== Bos taurus UCHL3 (Ubiquitin carboxyl-terminal hydrolase isozyme L3) ==

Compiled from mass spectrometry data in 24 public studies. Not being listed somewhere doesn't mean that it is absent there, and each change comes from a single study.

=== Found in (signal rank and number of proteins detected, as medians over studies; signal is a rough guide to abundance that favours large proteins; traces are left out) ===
submandibular gland: no. 94 of 3100 (1 study)
testis: no. 200 of 4400 (1 study)
embryo: no. 340 of 1700 (1 study)
oocytes: no. 250 of 700 (2 studies, 150 to 340)
kidney: no. 700 of 5200 (1 study)
rumen epithelium: no. 580 of 3000 (1 study)
4-6 cell embryo: no. 440 of 1600 (1 study)
corpus luteum: no. 480 of 1700 (1 study)
skeletal muscle: no. 360 of 940 (1 study)
anterior pituitary: no. 760 of 3800 (1 study)
rumen wall: no. 300 of 560 (1 study)
8-12 cell embryo: no. 520 of 1600 (1 study)
vitreous humor: no. 520 of 1200 (1 study)
granulosa cells: no. 1100 of 4100 (1 study)
arcuate nucleus: no. 1200 of 4300 (1 study)
cerebral cortex: no. 630 of 1200 (1 study)
sperm: no. 930 of 1700 (3 studies, 820 to 1100)
endometrial epithelial cells: no. 970 of 1700 (1 study)
cumulus cells: no. 1300 of 2100 (1 study)
blastocyst: no. 1400 of 2200 (2 studies)
myoblasts: no. 3400 of 4800 (1 study)

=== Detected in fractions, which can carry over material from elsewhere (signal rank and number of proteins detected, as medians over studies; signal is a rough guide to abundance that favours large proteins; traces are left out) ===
vitreous humor, extracellular vesicles: no. 210 of 970 (1 study)

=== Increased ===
small extracellular vesicles isolated by ultracentrifugation from foetal bovine serum | heat inactivation after EV depletion vs no heat inactivation | 1.8-fold (n=3)